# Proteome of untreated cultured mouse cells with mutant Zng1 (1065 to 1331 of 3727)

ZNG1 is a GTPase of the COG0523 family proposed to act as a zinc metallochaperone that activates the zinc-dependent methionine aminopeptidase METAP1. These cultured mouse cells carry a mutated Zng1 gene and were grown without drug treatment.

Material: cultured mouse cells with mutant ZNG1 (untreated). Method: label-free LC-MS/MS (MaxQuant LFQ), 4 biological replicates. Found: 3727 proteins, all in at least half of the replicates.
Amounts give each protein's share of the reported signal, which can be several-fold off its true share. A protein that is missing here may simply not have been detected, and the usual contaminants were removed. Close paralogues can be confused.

Gnpnat1 (Glucosamine 6-phosphate N-acetyltransferase) [Q9JK38]: 160 ppm; Phyhipl (Phytanoyl-CoA hydroxylase-interacting protein-like) [Q8BGT8]: 160 ppm; Smc2 (Structural maintenance of chromosomes protein 2) [Q8CG48]: 160 ppm; Xrn2 (5'-3' exoribonuclease 2) [Q9DBR1]: 160 ppm; Snrpa (U1 small nuclear ribonucleoprotein A) [Q62189]: 160 ppm; Prpsap2 (Phosphoribosyl pyrophosphate synthase-associated protein 2) [Q8R574]: 160 ppm; Fubp3 (Far upstream element (FUSE) binding protein 3) [A2AJ72]: 160 ppm; Rab2a (Ras-related protein Rab-2A) [P53994]: 160 ppm; Huwe1 (E3 ubiquitin-protein ligase HUWE1) [Q7TMY8]: 160 ppm; M6pr (Cation-dependent mannose-6-phosphate receptor) [P24668]: 160 ppm; Ndufa8 (NADH dehydrogenase [ubiquinone] 1 alpha subcomplex subunit 8) [Q9DCJ5]: 160 ppm.
Pdcd6 (Programmed cell death protein 6) [P12815]: 160 ppm; Actr2 (Actin-related protein 2) [P61161]: 160 ppm; Ciapin1 (Anamorsin) [Q8WTY4]: 160 ppm; Tax1bp3 (Tax1-binding protein 3) [Q9DBG9]: 160 ppm; Safb (Scaffold attachment factor B1) [D3YXK2]: 160 ppm; Cyp51a1 (Lanosterol 14-alpha demethylase) [Q8K0C4]: 160 ppm; Sucla2 (Succinate--CoA ligase [ADP-forming] subunit beta, mitochondrial) [Q9Z2I9]: 160 ppm; Ptgs2 (Prostaglandin G/H synthase 2) [Q05769]: 160 ppm; Tjp2 (Tight junction protein 2) [Q9Z0U1]: 160 ppm; Akap8 (A-kinase anchor protein 8) [Q9DBR0]: 160 ppm; Cpne3 (Copine-3) [Q8BT60]: 160 ppm.
Ap2m1 (AP-2 complex subunit mu) [P84091]: 160 ppm; Srrm2 (Serine/arginine repetitive matrix protein 2) [Q8BTI8]: 160 ppm; Uqcrb (Cytochrome b-c1 complex subunit 7) [Q9D855]: 160 ppm; Igbp1 (Immunoglobulin-binding protein 1) [Q61249]: 160 ppm; Ndufa10 (NADH dehydrogenase [ubiquinone] 1 alpha subcomplex subunit 10, mitochondrial) [Q99LC3]: 150 ppm; Myef2 (Myelin expression factor 2) [Q8C854]: 150 ppm; Drg2 (Developmentally-regulated GTP-binding protein 2) [Q9QXB9]: 150 ppm; Mvd (Diphosphomevalonate decarboxylase) [Q99JF5]: 150 ppm; Pacsin2 (Protein kinase C and casein kinase substrate in neurons protein 2) [Q9WVE8]: 150 ppm; Nxn (Nucleoredoxin) [P97346]: 150 ppm; Ipo4 (Importin-4) [Q8VI75]: 150 ppm.
Msmo1 (Methylsterol monooxygenase 1) [Q9CRA4]: 150 ppm; Emb (Embigin) [P21995]: 150 ppm; Luc7l (Putative RNA-binding protein Luc7-like 1) [Q9CYI4]: 150 ppm; Mthfd2 (Bifunctional methylenetetrahydrofolate dehydrogenase/cyclohydrolase, mitochondrial) [P18155]: 150 ppm; Mal2 (Protein MAL2) [Q8BI08]: 150 ppm; Impa1 (Inositol monophosphatase 1) [O55023]: 150 ppm; Dynll1 (Dynein light chain 1, cytoplasmic) [P63168]: 150 ppm; Sec61a1 (Protein transport protein Sec61 subunit alpha isoform 1) [P61620]: 150 ppm; Hcfc1 (Host cell factor 1) [Q61191]: 150 ppm; Atp6v1c1 (V-type proton ATPase subunit C 1) [Q9Z1G3]: 150 ppm; Msto1 (Protein misato homolog 1) [Q2YDW2]: 150 ppm.
Map2k4 (Dual specificity mitogen-activated protein kinase kinase 4) [P47809]: 150 ppm; Mta2 (Metastasis-associated protein MTA2) [Q9R190]: 150 ppm; Dnajc3 (DnaJ homolog subfamily C member 3) [Q91YW3]: 150 ppm; Cdk2 (Cyclin-dependent kinase 2) [P97377]: 150 ppm; Pea15 (Astrocytic phosphoprotein PEA-15) [Q62048]: 150 ppm; Acot9/Acot10 (Acyl-coenzyme A thioesterase 9, mitochondrial) [Q9R0X4]: 150 ppm; Prrc2c (Protein PRRC2C) [Q3TLH4]: 150 ppm; Cmpk1 (UMP-CMP kinase) [Q9DBP5]: 150 ppm; Uggt1 (UDP-glucose:glycoprotein glucosyltransferase 1) [Q6P5E4]: 150 ppm; Capn2 (Calpain-2 catalytic subunit) [O08529]: 150 ppm; Degs1 (Sphingolipid delta(4)-desaturase DES1) [O09005]: 150 ppm.
Arhgap26 (Rho GTPase-activating protein 26) [Q6ZQ82]: 150 ppm; Gsta4 (Glutathione S-transferase A4) [P24472]: 150 ppm; Myo1c (Unconventional myosin-Ic) [Q9WTI7]: 150 ppm; Ktn1 (Kinectin) [Q61595]: 150 ppm; Lrrfip1 (Leucine-rich repeat flightless-interacting protein 1) [Q3UZ39]: 150 ppm; Ubxn1 (UBX domain-containing protein 1) [Q922Y1]: 150 ppm; Lrrc40 (Leucine-rich repeat-containing protein 40) [Q9CRC8]: 150 ppm; Akr1b8 (Aldose reductase-related protein 2) [P45377]: 150 ppm; Emc1 (ER membrane protein complex subunit 1) [Q8C7X2]: 150 ppm; Cops6 (COP9 signalosome complex subunit 6) [O88545]: 150 ppm; Lman2 (Vesicular integral-membrane protein VIP36) [Q9DBH5]: 150 ppm.
Fth1 (Ferritin heavy chain) [P09528]: 150 ppm; Sumo1 (Small ubiquitin-related modifier 1) [P63166]: 150 ppm; Pmm2 (Phosphomannomutase 2) [Q9Z2M7]: 150 ppm; Cops4 (COP9 signalosome complex subunit 4) [O88544]: 150 ppm; Sf3a2 (Splicing factor 3A subunit 2) [Q62203]: 150 ppm; Aldh18a1 (Delta-1-pyrroline-5-carboxylate synthase) [Q9Z110]: 150 ppm; Bax (Apoptosis regulator BAX) [Q07813]: 150 ppm; Ppp1r7 (Protein phosphatase 1 regulatory subunit 7) [Q3UM45]: 150 ppm; Ndufs3 (NADH dehydrogenase [ubiquinone] iron-sulfur protein 3, mitochondrial) [Q9DCT2]: 150 ppm; Eif2b4 (Translation initiation factor eIF2B subunit delta) [Q61749]: 150 ppm; Kcnk1 (Potassium channel subfamily K member 1) [O08581]: 150 ppm.
Septin9 (Septin-9) [Q80UG5]: 150 ppm; Arfip1 (Arfaptin-1) [G5E8V9]: 150 ppm; Gsk3b (Glycogen synthase kinase-3 beta) [Q9WV60]: 150 ppm; Rnpep (Aminopeptidase B) [Q8VCT3]: 150 ppm; Irf2bpl (Probable E3 ubiquitin-protein ligase IRF2BPL) [Q8K3X4]: 150 ppm; Ctbp2 (C-terminal-binding protein 2) [P56546]: 150 ppm; Arpc2 (Actin-related protein 2/3 complex subunit 2) [Q9CVB6]: 150 ppm; Dad1 (Dolichyl-diphosphooligosaccharide--protein glycosyltransferase subunit DAD1) [P61804]: 150 ppm; Lrrc47 (Leucine-rich repeat-containing protein 47) [Q505F5]: 150 ppm; Rras2 (Ras-related protein R-Ras2) [P62071]: 150 ppm; Tomm70 (Mitochondrial import receptor subunit TOM70) [Q9CZW5]: 150 ppm.
Map4 (Microtubule-associated protein 4) [P27546]: 150 ppm; Picalm (Phosphatidylinositol-binding clathrin assembly protein) [Q7M6Y3]: 150 ppm; Smchd1 (Structural maintenance of chromosomes flexible hinge domain-containing protein 1) [Q6P5D8]: 150 ppm; Srprb (Signal recognition particle receptor subunit beta) [P47758]: 150 ppm; Trip10 (Cdc42-interacting protein 4) [Q8CJ53]: 150 ppm; Tfg (TFG protein) [Q9Z1A1]: 140 ppm; Aip (AH receptor-interacting protein) [O08915]: 140 ppm; Ufd1 (Ubiquitin recognition factor in ER-associated degradation protein 1) [P70362]: 140 ppm; Tmod3 (Tropomodulin-3) [Q9JHJ0]: 140 ppm; Timm23 (Mitochondrial import inner membrane translocase subunit Tim23) [Q9WTQ8]: 140 ppm; Cog4 (Conserved oligomeric Golgi complex subunit 4) [Q8R1U1]: 140 ppm.
Cyb5a (Cytochrome b5) [P56395]: 140 ppm; Fam98b (Protein FAM98B) [Q80VD1]: 140 ppm; Sf3a1 (Splicing factor 3A subunit 1) [Q8K4Z5]: 140 ppm; Ilf2 (Interleukin enhancer-binding factor 2) [Q9CXY6]: 140 ppm; Blnk (B-cell linker protein) [Q9QUN3]: 140 ppm; Pdcd5 (Programmed cell death protein 5) [P56812]: 140 ppm; Vps29 (Vacuolar protein sorting-associated protein 29) [Q9QZ88]: 140 ppm; Slc16a1 (Monocarboxylate transporter 1) [P53986]: 140 ppm; Dnpep (Aspartyl aminopeptidase) [Q9Z2W0]: 140 ppm; Clns1a (Methylosome subunit pICln) [Q61189]: 140 ppm; Pafah1b3 (Platelet-activating factor acetylhydrolase IB subunit alpha1) [Q61205]: 140 ppm.
Mcts2 (Malignant T-cell-amplified sequence 2) [Q9CQ21]: 140 ppm; Hic2 (Hypermethylated in cancer 2 protein) [Q9JLZ6]: 140 ppm; Prpf31 (U4/U6 small nuclear ribonucleoprotein Prp31) [Q8CCF0]: 140 ppm; Nudt5 (ADP-sugar pyrophosphatase) [Q9JKX6]: 140 ppm; Cluh (Clustered mitochondria protein homolog) [Q5SW19]: 140 ppm; Sod2 (Superoxide dismutase [Mn], mitochondrial) [P09671]: 140 ppm; Snx1 (Sorting nexin-1) [Q9WV80]: 140 ppm; Rprd1b (Regulation of nuclear pre-mRNA domain-containing protein 1B) [Q9CSU0]: 140 ppm; Clta (Clathrin light chain A) [O08585]: 140 ppm; Ddx52 (Probable ATP-dependent RNA helicase DDX52) [Q8K301]: 140 ppm; Map2k2 (Dual specificity mitogen-activated protein kinase kinase 2) [Q63932]: 140 ppm.
Ncapd2 (Condensin complex subunit 1) [Q8K2Z4]: 140 ppm; Suclg1 (Succinate--CoA ligase [ADP/GDP-forming] subunit alpha, mitochondrial) [Q9WUM5]: 140 ppm; Kpna6 (Importin subunit alpha-7) [O35345]: 140 ppm; Grwd1 (Glutamate-rich WD repeat-containing protein 1) [Q810D6]: 140 ppm; Dnm1l (Dynamin-1-like protein) [Q8K1M6]: 140 ppm; Prkaa1 (5'-AMP-activated protein kinase catalytic subunit alpha-1) [Q5EG47]: 140 ppm; Dnajc9 (DnaJ homolog subfamily C member 9) [Q91WN1]: 140 ppm; Acat1 (Acetyl-CoA acetyltransferase, mitochondrial) [Q8QZT1]: 140 ppm; Wdr12 (Ribosome biogenesis protein WDR12) [Q9JJA4]: 140 ppm; Pttg1ip (Pituitary tumor-transforming gene 1 protein-interacting protein) [Q8R143]: 140 ppm; Far1 (Fatty acyl-CoA reductase 1) [Q922J9]: 140 ppm.
Me2 (NAD-dependent malic enzyme, mitochondrial) [Q99KE1]: 140 ppm; Capns1 (Calpain small subunit 1) [O88456]: 140 ppm; Polr1c (DNA-directed RNA polymerases I and III subunit RPAC1) [P52432]: 140 ppm; Sgta (Small glutamine-rich tetratricopeptide repeat-containing protein alpha) [Q8BJU0]: 140 ppm; Sqstm1 (Sequestosome-1) [Q64337]: 140 ppm; Snrpf (Small nuclear ribonucleoprotein F) [P62307]: 140 ppm; Naa50 (N-alpha-acetyltransferase 50) [Q6PGB6]: 140 ppm; Oxsr1 (Serine/threonine-protein kinase OSR1) [Q6P9R2]: 140 ppm; Dcakd (Dephospho-CoA kinase domain-containing protein) [Q8BHC4]: 140 ppm; Stat3 (Signal transducer and activator of transcription 3) [P42227]: 140 ppm; Rfc2 (Replication factor C subunit 2) [Q9WUK4]: 140 ppm.
Rcn2 (Reticulocalbin-2) [Q8BP92]: 140 ppm; Rbm25 (RNA-binding protein 25) [B2RY56]: 140 ppm; Slc25a24 (Mitochondrial adenyl nucleotide antiporter SLC25A24) [Q8BMD8]: 140 ppm; Hsd17b4 (Peroxisomal multifunctional enzyme type 2) [P51660]: 140 ppm; Paox (Peroxisomal N(1)-acetyl-spermine/spermidine oxidase) [Q8C0L6]: 140 ppm; Slc25a11 (Mitochondrial 2-oxoglutarate/malate carrier protein) [Q9CR62]: 140 ppm; Nceh1 (Neutral cholesterol ester hydrolase 1) [Q8BLF1]: 140 ppm; Tjp1 (Tight junction protein 1) [P39447]: 140 ppm; Snrnp40 (U5 small nuclear ribonucleoprotein 40 kDa protein) [Q6PE01]: 140 ppm; Larp1 (La-related protein 1) [Q6ZQ58]: 130 ppm; Fam3c (Protein FAM3C) [Q91VU0]: 130 ppm.
Fxr2 (RNA-binding protein FXR2) [Q9WVR4]: 130 ppm; G3bp2 (Ras GTPase-activating protein-binding protein 2) [P97379]: 130 ppm; Gls (Glutaminase kidney isoform, mitochondrial) [D3Z7P3]: 130 ppm; Ddx19a (ATP-dependent RNA helicase DDX19A) [Q61655]: 130 ppm; Arfgef1 (Brefeldin A-inhibited guanine nucleotide-exchange protein 1) [G3X9K3]: 130 ppm; Rpa1 (Replication protein A 70 kDa DNA-binding subunit) [Q8VEE4]: 130 ppm; Hspbp1 (Hsp70-binding protein 1) [Q99P31]: 130 ppm; Echdc2 (Enoyl-CoA hydratase domain-containing protein 2, mitochondrial) [Q3TLP5]: 130 ppm; Tm9sf4 (Transmembrane 9 superfamily member 4) [Q8BH24]: 130 ppm; Arhgef1 (Rho guanine nucleotide exchange factor 1) [Q61210]: 130 ppm; Ilk (Scaffold protein ILK) [O55222]: 130 ppm.
Fip1l1 (Pre-mRNA 3'-end-processing factor FIP1) [Q9D824]: 130 ppm; Srrm1 (Serine/arginine repetitive matrix protein 1) [Q52KI8]: 130 ppm; Arg1 (Arginase-1) [Q61176]: 130 ppm; Fabp5 (Fatty acid-binding protein 5) [Q05816]: 130 ppm; Rfc3 (Replication factor C subunit 3) [Q8R323]: 130 ppm; Cops7a (COP9 signalosome complex subunit 7a) [Q9CZ04]: 130 ppm; Timm44 (Mitochondrial import inner membrane translocase subunit TIM44) [O35857]: 130 ppm; Nup35 (Nucleoporin NUP35) [Q8R4R6]: 130 ppm; Nudcd2 (NudC domain-containing protein 2) [Q9CQ48]: 130 ppm; Uqcr10 (Cytochrome b-c1 complex subunit 9) [Q8R1I1]: 130 ppm; Tmed7 (Transmembrane emp24 domain-containing protein 7) [E9Q7G1]: 130 ppm.
Dhrs7b (Dehydrogenase/reductase SDR family member 7B) [Q99J47]: 130 ppm; Clint1 (Clathrin interactor 1) [Q99KN9]: 130 ppm; Ftsj3 (pre-rRNA 2'-O-ribose RNA methyltransferase FTSJ3) [Q9DBE9]: 130 ppm; Mrpl40 (Large ribosomal subunit protein mL40) [Q9Z2Q5]: 130 ppm; Ppp2r2a (Serine/threonine-protein phosphatase 2A 55 kDa regulatory subunit B alpha isoform) [Q6P1F6]: 130 ppm; Emd (Emerin) [O08579]: 130 ppm; Arf5 (ADP-ribosylation factor 5) [P84084]: 130 ppm; Plxnb2 (Plexin-B2) [B2RXS4]: 130 ppm; Ndufb10 (NADH dehydrogenase [ubiquinone] 1 beta subcomplex subunit 10) [Q9DCS9]: 130 ppm; Snw1 (SNW domain-containing protein 1) [Q9CSN1]: 130 ppm; Oat (Ornithine aminotransferase, mitochondrial) [P29758]: 130 ppm.
Cast (Calpastatin) [P51125]: 130 ppm; Tmx1 (Thioredoxin-related transmembrane protein 1) [Q8VBT0]: 130 ppm; Cherp (Calcium homeostasis endoplasmic reticulum protein) [Q8CGZ0]: 130 ppm; Dhcr24 (Delta(24)-sterol reductase) [Q8VCH6]: 130 ppm; Uba6 (Ubiquitin-like modifier-activating enzyme 6) [Q8C7R4]: 130 ppm; Ebp (3-beta-hydroxysteroid-Delta(8),Delta(7)-isomerase) [P70245]: 130 ppm; Ndufa13 (NADH dehydrogenase [ubiquinone] 1 alpha subcomplex subunit 13) [Q9ERS2]: 130 ppm; Pitrm1 (Presequence protease, mitochondrial) [Q8K411]: 130 ppm; Ubqln2 (Ubiquilin-2) [Q9QZM0]: 130 ppm; Tacstd2 (Tumor-associated calcium signal transducer 2) [Q8BGV3]: 130 ppm; Ldlr (Low-density lipoprotein receptor) [P35951]: 130 ppm.
Wbp2 (WW domain-binding protein 2) [P97765]: 130 ppm; Mavs (Mitochondrial antiviral-signaling protein) [Q8VCF0]: 130 ppm; Ppil3 (Peptidyl-prolyl cis-trans isomerase-like 3) [Q9D6L8]: 130 ppm; Znrd2 (Protein ZNRD2) [P56873]: 130 ppm; Ddx47 (Probable ATP-dependent RNA helicase DDX47) [Q9CWX9]: 130 ppm; Mri1 (Methylthioribose-1-phosphate isomerase) [Q9CQT1]: 130 ppm; Glrx5 (Glutaredoxin-related protein 5, mitochondrial) [Q80Y14]: 130 ppm; Tacc3 (Transforming acidic coiled-coil-containing protein 3) [Q9JJ11]: 130 ppm; Psme2 (Proteasome activator complex subunit 2) [P97372]: 130 ppm; Ecpas (Proteasome adapter and scaffold protein ECM29) [Q6PDI5]: 130 ppm; Bdh1 (D-beta-hydroxybutyrate dehydrogenase, mitochondrial) [Q80XN0]: 130 ppm.
Epn3 (Epsin-3) [Q91W69]: 130 ppm; Faf2 (FAS-associated factor 2) [Q3TDN2]: 130 ppm; Ythdf3 (YTH domain-containing family protein 3) [Q8BYK6]: 130 ppm; Pgls (6-phosphogluconolactonase) [Q9CQ60]: 130 ppm; Atp6v1h (V-type proton ATPase subunit H) [Q8BVE3]: 130 ppm; Gorasp2 (Golgi reassembly-stacking protein 2) [Q99JX3]: 130 ppm; Pin1 (Peptidyl-prolyl cis-trans isomerase NIMA-interacting 1) [Q9QUR7]: 130 ppm; Sfxn1 (Sideroflexin-1) [Q99JR1]: 130 ppm; Stk4 (Serine/threonine-protein kinase 4) [Q9JI11]: 130 ppm; Naxe (NAD(P)H-hydrate epimerase) [Q8K4Z3]: 130 ppm; Srpk1 (SRSF protein kinase 1) [O70551]: 130 ppm.
Nup50 (Nuclear pore complex protein Nup50) [Q9JIH2]: 130 ppm; Anln (Anillin) [Q8K298]: 130 ppm; Eif2b3 (Translation initiation factor eIF2B subunit gamma) [B1AUN2]: 130 ppm; Pus7 (Pseudouridylate synthase 7 homolog) [Q91VU7]: 130 ppm; Vta1 (Vacuolar protein sorting-associated protein VTA1 homolog) [Q9CR26]: 130 ppm; Ckap5 (Cytoskeleton-associated protein 5) [A2AGT5]: 120 ppm; Usp7 (Ubiquitin carboxyl-terminal hydrolase 7) [Q6A4J8]: 120 ppm; Exosc3 (Exosome complex component RRP40) [Q7TQK4]: 120 ppm; Dhrs1 (Dehydrogenase/reductase SDR family member 1) [Q99L04]: 120 ppm; Plrg1 (Pleiotropic regulator 1) [Q922V4]: 120 ppm; Rfc5 (Replication factor C subunit 5) [Q9D0F6]: 120 ppm.
Spcs2 (Signal peptidase complex subunit 2) [Q9CYN2]: 120 ppm; Afdn (Afadin) [Q9QZQ1]: 120 ppm; Agps (Alkyldihydroxyacetonephosphate synthase, peroxisomal) [Q8C0I1]: 120 ppm; Purb (Transcriptional regulator protein Pur-beta) [O35295]: 120 ppm; Sec24c (SEC24 homolog C, COPII coat complex component) [G3X972]: 120 ppm; Sh3bgrl2 (SH3 domain-binding glutamic acid-rich-like protein 2) [Q8BG73]: 120 ppm; Atxn2l (Ataxin-2-like protein) [Q7TQH0]: 120 ppm; Yars1 (Tyrosine--tRNA ligase, cytoplasmic) [Q91WQ3]: 120 ppm; Ndufs2 (NADH dehydrogenase [ubiquinone] iron-sulfur protein 2, mitochondrial) [Q91WD5]: 120 ppm; Rbm14 (RNA-binding protein 14) [Q8C2Q3]: 120 ppm; H1-0 (Histone H1.0) [P10922]: 120 ppm.
Aacs (Acetoacetyl-CoA synthetase) [Q9D2R0]: 120 ppm; Gatd3 (Glutamine amidotransferase-like class 1 domain-containing protein 3, mitochondrial) [Q9D172]: 120 ppm; Pdcl3 (Phosducin-like protein 3) [Q8BVF2]: 120 ppm; Acadl (Long-chain specific acyl-CoA dehydrogenase, mitochondrial) [P51174]: 120 ppm; Nufip2 (FMR1-interacting protein NUFIP2) [Q5F2E7]: 120 ppm; Ranbp3 (Ran-binding protein 3) [Q9CT10]: 120 ppm; Snrpg (Small nuclear ribonucleoprotein G) [P62309]: 120 ppm; Lamtor3 (Ragulator complex protein LAMTOR3) [O88653]: 120 ppm; Ptpn23 (Tyrosine-protein phosphatase non-receptor type 23) [Q6PB44]: 120 ppm; Stub1 (E3 ubiquitin-protein ligase CHIP) [Q9WUD1]: 120 ppm; Srp54 (Signal recognition particle subunit SRP54) [P14576]: 120 ppm.
H2az2/H2az1 (Histone H2A.V) [Q3THW5]: 120 ppm; Naa15 (N-alpha-acetyltransferase 15, NatA auxiliary subunit) [Q80UM3]: 120 ppm; Tmem43 (Transmembrane protein 43) [Q9DBS1]: 120 ppm; Ndufv2 (NADH dehydrogenase [ubiquinone] flavoprotein 2, mitochondrial) [Q9D6J6]: 120 ppm; Ndufb4 (NADH dehydrogenase [ubiquinone] 1 beta subcomplex subunit 4) [Q9CQC7]: 120 ppm; Usp10 (Ubiquitin carboxyl-terminal hydrolase 10) [P52479]: 120 ppm; Marcksl1 (MARCKS-related protein) [P28667]: 120 ppm; Vps4b (Vacuolar protein sorting-associated protein 4B) [P46467]: 120 ppm; Mat2b (Methionine adenosyltransferase 2 subunit beta) [Q99LB6]: 120 ppm; Commd9 (COMM domain-containing protein 9) [Q8K2Q0]: 120 ppm; Arpc3 (Actin-related protein 2/3 complex subunit 3) [Q9JM76]: 120 ppm.
Me1 (NADP-dependent malic enzyme) [P06801]: 120 ppm; Reep5 (Receptor expression-enhancing protein) [G3X8R0]: 120 ppm; Romo1 (Reactive oxygen species modulator 1) [P60603]: 120 ppm.